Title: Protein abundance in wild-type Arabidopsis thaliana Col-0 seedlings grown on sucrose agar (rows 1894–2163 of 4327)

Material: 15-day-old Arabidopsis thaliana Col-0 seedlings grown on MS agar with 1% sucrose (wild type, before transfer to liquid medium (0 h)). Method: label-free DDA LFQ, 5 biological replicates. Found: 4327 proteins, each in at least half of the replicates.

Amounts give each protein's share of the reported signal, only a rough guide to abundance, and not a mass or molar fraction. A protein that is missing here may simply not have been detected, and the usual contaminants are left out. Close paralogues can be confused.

UGGT (UDP-glucose:glycoprotein glucosyltransferase) — 38 ppm
At3g07670 (Rubisco methyltransferase family protein) — 38 ppm
rpoA (DNA-directed RNA polymerase subunit alpha) — 38 ppm
At5g42100 (Glucan endo-1,3-beta-glucosidase 10) — 38 ppm
At4g29120 (Probable 3-hydroxyisobutyrate dehydrogenase-like 1, mitochondrial) — 38 ppm
VIK (Serine/threonine-protein kinase VIK) — 38 ppm
AT4G30720 — 38 ppm
GAPCP1/GAPCP2 (Glyceraldehyde-3-phosphate dehydrogenase GAPCP1, chloroplastic) — 38 ppm, detected in 4 of 5
At4g34730 (Probable ribosome-binding factor A, chloroplastic) — 38 ppm
XK1 (D-ribulose kinase) — 38 ppm
FTSH12 (ATP-dependent zinc metalloprotease FTSH 12, chloroplastic) — 38 ppm
RAD52-2 (DNA repair RAD52-like protein 2, chloroplastic) — 38 ppm
At5g44500 (Small nuclear ribonucleoprotein-associated protein) — 38 ppm
At5g64250 (Uncharacterized protein) — 38 ppm
RSZ22/RSZ22A (Serine/arginine-rich splicing factor RSZ22) — 38 ppm
LIP2 (Octanoyltransferase LIP2, mitochondrial) — 38 ppm
LGALDH (L-galactose dehydrogenase) — 38 ppm
PPA1/PPA5 (Soluble inorganic pyrophosphatase 1) — 38 ppm
BSK1 (Serine/threonine-protein kinase BSK1) — 38 ppm
At1g02080 (Uncharacterized protein At1g02080) — 38 ppm
VIP1 (Inositol hexakisphosphate and diphosphoinositol-pentakisphosphate kinase VIP1) — 38 ppm
AHASS2 (Acetolactate synthase small subunit 2, chloroplastic) — 37 ppm
RPL8C (Large ribosomal subunit protein uL2x) — 37 ppm
RPN9A (26S proteasome non-ATPase regulatory subunit 13 homolog A) — 37 ppm
ndhJ (NAD(P)H-quinone oxidoreductase subunit J, chloroplastic) — 37 ppm
IVD (Isovaleryl-CoA dehydrogenase, mitochondrial) — 37 ppm
FTSZ2-2 (Cell division protein FtsZ homolog 2-2, chloroplastic) — 37 ppm
PGIP1 (Polygalacturonase inhibitor 1) — 37 ppm
PBE1 (Proteasome subunit beta type-5-A) — 37 ppm
At2g44310 ((thale cress) hypothetical protein) — 37 ppm
BGLU26 (Beta-glucosidase 26, peroxisomal) — 37 ppm
EIF(ISO)4G2 (Eukaryotic translation initiation factor isoform 4G-2) — 37 ppm
UGT71B1 (UDP-glycosyltransferase 71B1) — 36 ppm
PUR7 (Phosphoribosylaminoimidazole-succinocarboxamide synthase, chloroplastic) — 36 ppm
LHCA6 (Photosystem I chlorophyll a/b-binding protein 6, chloroplastic) — 36 ppm
RABA1A (Ras-related protein RABA1a) — 36 ppm
AT4G38350 — 36 ppm
PMAT1 (Phenolic glucoside malonyltransferase 1) — 36 ppm
At5g27670 (Probable histone H2A.5) — 36 ppm
ALDH10A9 (Aminoaldehyde dehydrogenase ALDH10A9, peroxisomal) — 36 ppm
RPS25E/RPS25A (Small ribosomal subunit protein eS25w) — 36 ppm
AKR4C9 (NADPH-dependent aldo-keto reductase, chloroplastic) — 36 ppm
HISN6B (Histidinol-phosphate aminotransferase 2, chloroplastic) — 36 ppm
TUBA1 (Tubulin alpha-1 chain) — 36 ppm
PHOS32 (Universal stress protein PHOS32) — 36 ppm
KLCR1 (Protein KINESIN LIGHT CHAIN-RELATED 1) — 36 ppm
AGD9 (Probable ADP-ribosylation factor GTPase-activating protein AGD9) — 36 ppm
TOM20-2 (Mitochondrial import receptor subunit TOM20-2) — 36 ppm
PHB6 (Prohibitin-6, mitochondrial) — 36 ppm
At4g31340 (Uncharacterized protein At4g31340) — 36 ppm
DRG3 (Developmentally-regulated G-protein 3) — 36 ppm
At1g51650 (ATP synthase subunit epsilon, mitochondrial) — 36 ppm
SCPL8 (Serine carboxypeptidase-like 8) — 36 ppm
At4g29590 (S-adenosyl-L-methionine-dependent methyltransferases superfamily protein) — 36 ppm
PER70 (Peroxidase 70) — 36 ppm, detected in 4 of 5
RPS16A (Small ribosomal subunit protein uS9z) — 36 ppm
At3g53560 (Uncharacterized protein) — 36 ppm
BGLU42 (Beta-glucosidase 42) — 36 ppm
SBE2.1 (1,4-alpha-glucan-branching enzyme 2-1, chloroplastic/amyloplastic) — 36 ppm
HLB1 (Protein HLB1) — 36 ppm
RABD2B (Ras-related protein RABD2b) — 35 ppm, detected in 4 of 5
LTL1 (GDSL esterase/lipase LTL1) — 35 ppm
AT3G18035 — 35 ppm
At2g14880 (DM2 domain-containing protein) — 35 ppm
LTPG6 (Non-specific lipid transfer protein GPI-anchored 6) — 35 ppm
ELF5A-3 (Eukaryotic translation initiation factor 5A-3) — 35 ppm
RS41/RS40 (Serine/arginine-rich splicing factor RS41) — 35 ppm
At2g36580 (Pyruvate kinase) — 35 ppm
RIBA3 (Monofunctional riboflavin biosynthesis protein RIBA 3, chloroplastic) — 35 ppm
At2g40730 (CTEXP) — 35 ppm
AT4G37370 — 35 ppm, detected in 4 of 5
XTH24 (Xyloglucan endotransglucosylase/hydrolase protein 24) — 35 ppm
AT4G00860 — 35 ppm
At3g15090 (AT3g15090/K15M2_24) — 35 ppm
HEXO3 (Beta-hexosaminidase 3) — 35 ppm
MIK2 (MDIS1-interacting receptor like kinase 2) — 35 ppm
PHT4;4 (Ascorbate transporter, chloroplastic) — 35 ppm
AT1G48620 — 35 ppm
At3g01660 (At3g01660) — 35 ppm
BXL6 (Probable beta-D-xylosidase 6) — 35 ppm
TPC1 (Two pore calcium channel protein 1) — 35 ppm
OEP80 (Outer envelope protein 80, chloroplastic) — 35 ppm
NAA10 (N-terminal acetyltransferase A complex catalytic subunit NAA10) — 35 ppm
PAP10 (Probable plastid-lipid-associated protein 10, chloroplastic) — 35 ppm
SEC23F (Protein transport protein SEC23 F) — 35 ppm
HST (Shikimate O-hydroxycinnamoyltransferase) — 35 ppm
At1g33040 (Nascent polypeptide-associated complex subunit alpha-like protein 5) — 35 ppm
At1g47710 (Serpin-ZX) — 35 ppm
At3g01060 (Lysine-tRNA ligase) — 34 ppm
CSP1 (Cold shock protein 1) — 34 ppm
BSL2/BSL3 (Serine/threonine-protein phosphatase BSL2) — 34 ppm
PDE338 (Protein PIGMENT DEFECTIVE 338, chloroplastic) — 34 ppm
At1g06550 (3-hydroxyisobutyryl-CoA hydrolase-like protein 5) — 34 ppm
LRR-RLK (Probable leucine-rich repeat receptor-like serine/threonine-protein kinase At3g14840) — 34 ppm
PYR4 (Dihydroorotase, mitochondrial) — 34 ppm
AOC4 (Allene oxide cyclase 4, chloroplastic) — 34 ppm
UGT72B1 (UDP-glycosyltransferase 72B1) — 34 ppm
SSL10 (Protein STRICTOSIDINE SYNTHASE-LIKE 10) — 34 ppm
TPL/TPR1 (Protein TOPLESS) — 34 ppm
PP2AA3 (Serine/threonine-protein phosphatase 2A 65 kDa regulatory subunit A gamma isoform) — 34 ppm
PDF1A (Peptide deformylase 1A, chloroplastic/mitochondrial) — 34 ppm
NUA (Nuclear-pore anchor) — 34 ppm
At2g17972 (Expressed protein) — 34 ppm
GRF7 (14-3-3-like protein GF14 nu) — 34 ppm
At3g17940 (Aldose 1-epimerase) — 34 ppm
GAMMACA3 (Gamma carbonic anhydrase 3, mitochondrial) — 34 ppm
UGT74E2 (UDP-glycosyltransferase 74E2) — 34 ppm
At5g45950 (GDSL esterase/lipase At5g45950) — 34 ppm
At1g63610 (Uncharacterized protein) — 34 ppm
CYP19-4 (Peptidyl-prolyl cis-trans isomerase CYP19-4) — 34 ppm
PTAC14 (Protein PLASTID TRANSCRIPTIONALLY ACTIVE 14) — 34 ppm
PNSB5 (Photosynthetic NDH subunit of subcomplex B 5, chloroplastic) — 34 ppm
At5g55610 (Isopentenyl-diphosphate delta-isomerase) — 34 ppm
SKIP (SNW/SKI-interacting protein) — 34 ppm
UGD3 (UDP-glucose 6-dehydrogenase 3) — 33 ppm
CDKA-1 (Cyclin-dependent kinase A-1) — 33 ppm
CSI1 (Protein CELLULOSE SYNTHASE INTERACTIVE 1) — 33 ppm
BCA5 (Beta carbonic anhydrase 5, chloroplastic) — 33 ppm
CYP98A3 (Cytochrome P450 98A3) — 33 ppm
ACLB-2 (ATP-citrate synthase beta chain protein 2) — 33 ppm
At1g14650 (Probable splicing factor 3A subunit 1) — 33 ppm
SKD1 (Protein SUPPRESSOR OF K(+) TRANSPORT GROWTH DEFECT 1) — 33 ppm
PRP19A (Pre-mRNA-processing factor 19 homolog 1) — 33 ppm
At5g26280 (AT5g26280/T19G15_130) — 33 ppm
ORP3C (Oxysterol-binding protein-related protein 3C) — 33 ppm
DEGP5 (Protease Do-like 5, chloroplastic) — 33 ppm
At1g21350 (At1g21350) — 33 ppm
At3g51140 (DnaJ (DUF3353)) — 33 ppm
GER2 (Putative GDP-L-fucose synthase 2) — 33 ppm
PDS5C (Sister chromatid cohesion protein PDS5 homolog C) — 33 ppm
ABCB25 (ABC transporter B family member 25, mitochondrial) — 33 ppm
CYSD2 (Bifunctional L-3-cyanoalanine synthase/cysteine synthase D2) — 33 ppm
MPPalpha2 (Probable mitochondrial-processing peptidase subunit alpha-2, chloroplastic/mitochondrial) — 33 ppm
PIP1.4 (Probable aquaporin PIP1-4) — 33 ppm
At3g16230 (AT3G16230 protein) — 33 ppm
At1g19130 (RmlC-like jelly roll fold protein) — 33 ppm, detected in 4 of 5
At5g58770 (Dehydrodolichyl diphosphate synthase 2) — 33 ppm
MAM1 (Methylthioalkylmalate synthase 1, chloroplastic) — 32 ppm
GSTU24 (Glutathione S-transferase U24) — 32 ppm
PFD6 (Prefoldin subunit 6) — 32 ppm
AGD5 (ADP-ribosylation factor GTPase-activating protein AGD5) — 32 ppm
CSLE1 (Cellulose synthase-like protein E1) — 32 ppm
SEC13A (Protein transport protein SEC13 homolog A) — 32 ppm
AT3G55220 — 32 ppm
At1g67350 (At1g67350) — 32 ppm
At3g59020 (Importin beta-like SAD2 homolog) — 32 ppm
At1g52360 (Coatomer subunit beta'-2) — 32 ppm
RTNLB3 (Reticulon-like protein B3) — 32 ppm
RPS10A (Small ribosomal subunit protein eS10z) — 32 ppm
DRG1 (Developmentally-regulated G-protein 1) — 32 ppm
At3g11780 (MD-2-related lipid recognition domain-containing protein / ML domain-containing protein) — 32 ppm
NHL3 (NDR1/HIN1-like protein 3) — 32 ppm
FLN2 (Fructokinase-like 2, chloroplastic) — 32 ppm
ERDJ2A (DnaJ protein ERDJ2A) — 32 ppm
GGH2 (Gamma-glutamyl hydrolase 2) — 32 ppm
PGIP2 (Polygalacturonase inhibitor 2) — 32 ppm
RPP3B (Large ribosomal subunit protein P3y) — 32 ppm
TIF3B1 (Eukaryotic translation initiation factor 3 subunit B) — 32 ppm
AT5G42090 — 32 ppm
At1g72640 (At1g72640) — 32 ppm
TPLATE (Protein TPLATE) — 32 ppm
RPL19B (Large ribosomal subunit protein eL19z) — 32 ppm
SEC10a (Exocyst complex component SEC10a) — 32 ppm
At3g08947 (ARM repeat superfamily protein) — 32 ppm
LUT2 (Lycopene epsilon cyclase, chloroplastic) — 32 ppm
At1g60070 (AP-1 complex subunit gamma-2) — 32 ppm
BIG (Auxin transport protein BIG) — 32 ppm
B''GAMMA/B''BETA (Probable serine/threonine protein phosphatase 2A regulatory subunit B''gamma) — 32 ppm
DIR20 (Dirigent protein 20) — 32 ppm
WCRKC1 (Thioredoxin-like 3-1, chloroplastic) — 32 ppm
CPN10-1 (10 kDa chaperonin 1, chloroplastic) — 32 ppm
RLK902 (Probable inactive receptor kinase RLK902) — 32 ppm
PLDDELTA (Phospholipase D delta) — 32 ppm
At1g67680 (Signal recognition particle subunit SRP72) — 32 ppm
UBC36 (Ubiquitin-conjugating enzyme E2 36) — 31 ppm
HSP70-15 (Heat shock 70 kDa protein 15) — 31 ppm
At1g33811 (GDSL esterase/lipase At1g33811) — 31 ppm
RPS21C (Small ribosomal subunit protein eS21y) — 31 ppm
BXL7 (Probable beta-D-xylosidase 7) — 31 ppm
At4g18030 (Probable methyltransferase PMT14) — 31 ppm
At3g03100 (Probable NADH dehydrogenase [ubiquinone] 1 alpha subcomplex subunit 12) — 31 ppm
AT3G15690 — 31 ppm
SLY1 (SEC1 family transport protein SLY1) — 31 ppm
TIF3D1 (Eukaryotic translation initiation factor 3 subunit D) — 31 ppm
At5g66550 (Maf-like protein) — 31 ppm
CIPK26 (CBL-interacting serine/threonine-protein kinase 26) — 31 ppm
SYP132 (Syntaxin-132) — 31 ppm
At2g02050 (NADH dehydrogenase [ubiquinone] 1 beta subcomplex subunit 7) — 31 ppm
SRC2 (Protein SRC2 homolog) — 31 ppm
MAGO (Protein mago nashi homolog) — 31 ppm
CSD2 (Superoxide dismutase [Cu-Zn] 2, chloroplastic) — 31 ppm
MBS2 (Protein METHYLENE BLUE SENSITIVITY 2) — 31 ppm
PPD2 (PsbP domain-containing protein 2, chloroplastic) — 31 ppm
At5g03430 (FAD synthase) — 31 ppm
CLH1 (Chlorophyllase-1) — 31 ppm
AXS1 (UDP-D-apiose/UDP-D-xylose synthase 1) — 31 ppm
TAT (Tyrosine aminotransferase) — 31 ppm
GSTU16 (Glutathione S-transferase U16) — 30 ppm
TUBB9 (Tubulin beta-9 chain) — 30 ppm
SNX1 (Sorting nexin 1) — 30 ppm
CSN4 (COP9 signalosome complex subunit 4) — 30 ppm
SCPL42 (Serine carboxypeptidase-like 42) — 30 ppm
ABCC14 (ABC transporter C family member 14) — 30 ppm
CYP71B6 (Cytochrome P450 71B6) — 30 ppm
EPSIN1 (Clathrin interactor EPSIN 1) — 30 ppm
AT1G29250 — 30 ppm
ARC5 (Dynamin-like protein ARC5) — 30 ppm
At5g05200 (Uncharacterized aarF domain-containing protein kinase At5g05200, chloroplastic) — 30 ppm
HDT3 (Histone deacetylase HDT3) — 30 ppm
At4g34920 (Phosphatidylinositol-specific phospholipase C X domain-containing protein) — 30 ppm
At5g36230 (ARM repeat superfamily protein) — 30 ppm
AT3G50590 — 30 ppm
HISN7 (Bifunctional phosphatase IMPL2, chloroplastic) — 30 ppm
At1g11930 (Pyridoxal phosphate homeostasis protein) — 30 ppm
RIBA2 (Monofunctional riboflavin biosynthesis protein RIBA 2, chloroplastic) — 30 ppm
PSY1 (Phytoene synthase 1, chloroplastic) — 30 ppm
RPS21B (Small ribosomal subunit protein eS21z) — 30 ppm
At1g54690/At1g08880 (Probable histone H2AXb) — 30 ppm
CURT1D (Protein CURVATURE THYLAKOID 1D, chloroplastic) — 30 ppm
DWF5 (7-dehydrocholesterol reductase) — 30 ppm
Y14 (RNA-binding protein Y14) — 30 ppm
STP1 (Sugar transport protein 1) — 30 ppm
At1g66130 (NAD(P)-binding Rossmann-fold superfamily protein) — 30 ppm
G6PD5 (Glucose-6-phosphate 1-dehydrogenase 5, cytoplasmic) — 30 ppm
At5g56260 (Putative 4-hydroxy-4-methyl-2-oxoglutarate aldolase 3) — 30 ppm
TOM9-2 (Mitochondrial import receptor subunit TOM9-2) — 30 ppm
CYP71B7 (Cytochrome P450 71B7) — 30 ppm
ALY2 (THO complex subunit 4B) — 29 ppm
WPP2 (WPP domain-containing protein 2) — 29 ppm
UEV1C (Ubiquitin-conjugating enzyme E2 variant 1C) — 29 ppm
SHM2 (Serine hydroxymethyltransferase 2, mitochondrial) — 29 ppm
CXE4 (Probable carboxylesterase 4, mitochondrial) — 29 ppm
RPP2D (Large ribosomal subunit protein P2w) — 29 ppm
ACA8 (Calcium-transporting ATPase 8, plasma membrane-type) — 29 ppm
PRS5 (Ribose-phosphate pyrophosphokinase 5, chloroplastic) — 29 ppm
BCAT4 (Methionine aminotransferase BCAT4) — 29 ppm
At1g02475 (Polyketide cyclase/dehydrase and lipid transport superfamily protein) — 29 ppm
EGY1 (Probable zinc metalloprotease EGY1, chloroplastic) — 29 ppm
MSBP2 (Membrane steroid-binding protein 2) — 29 ppm
SR34 (Serine/arginine-rich-splicing factor SR34) — 29 ppm
AT4G17100 — 29 ppm
PIP2-2 (Aquaporin PIP2-2) — 29 ppm
ABCF5 (ABC transporter F family member 5) — 29 ppm
RE (Protein RETICULATA, chloroplastic) — 29 ppm
At5g20060 (Alpha/beta-Hydrolases superfamily protein) — 29 ppm
RPN8A (26S proteasome non-ATPase regulatory subunit 7 homolog A) — 29 ppm
RPL19C (Large ribosomal subunit protein eL19y) — 29 ppm
PHOS34 (Universal stress protein PHOS34) — 29 ppm
AMPD (AMP deaminase) — 28 ppm
TH1 (Thiamine biosynthetic bifunctional enzyme TH1, chloroplastic) — 28 ppm
AT4G17720 — 28 ppm
STR4A (Rhodanese-like domain-containing protein 4A, chloroplastic) — 28 ppm
XPO1 (Protein EXPORTIN 1A) — 28 ppm
EXO70A1 (Exocyst complex component EXO70A1) — 28 ppm
RPL35D (Large ribosomal subunit protein uL29w) — 28 ppm
RABA2A (Ras-related protein RABA2a) — 28 ppm
CTPA2 (Carboxyl-terminal-processing peptidase 2, chloroplastic) — 28 ppm
HXK2 (Hexokinase-2) — 28 ppm
RLM3 (Disease resistance protein RLM3) — 28 ppm
KDSB (3-deoxy-manno-octulosonate cytidylyltransferase, mitochondrial) — 28 ppm
FAD-OXR (Berberine bridge enzyme-like 22) — 28 ppm
LRX3 (Leucine-rich repeat extensin-like protein 3) — 28 ppm
At4g37550 (Acetamidase/Formamidase family protein) — 28 ppm
ENO3 (Cytosolic enolase 3) — 28 ppm
PDIL5-2 (Protein disulfide-isomerase 5-2) — 28 ppm
MRS2-11 (Magnesium transporter MRS2-11, chloroplastic) — 28 ppm
PDX2 (Probable pyridoxal 5'-phosphate synthase subunit PDX2) — 28 ppm
SDRA (Short-chain dehydrogenase/reductase SDRA) — 28 ppm
GRXC5 (Glutaredoxin-C5, chloroplastic) — 28 ppm
HEL (Hevein-like preproprotein) — 28 ppm